PCI domain-containing protein (A0A287GZ65) in Hordeum vulgare

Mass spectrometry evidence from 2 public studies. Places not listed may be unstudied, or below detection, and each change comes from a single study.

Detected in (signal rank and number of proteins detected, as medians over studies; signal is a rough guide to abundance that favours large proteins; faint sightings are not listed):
shoot; rank 540 of 1800 (1 study)
root; rank 670 of 1900 (1 study)
root tip; rank 1400 of 3900 (1 study)

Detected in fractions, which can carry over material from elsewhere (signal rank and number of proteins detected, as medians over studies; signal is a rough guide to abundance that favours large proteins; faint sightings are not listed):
root tip, chromosome-depleted fraction; rank 1200 of 4200 (1 study)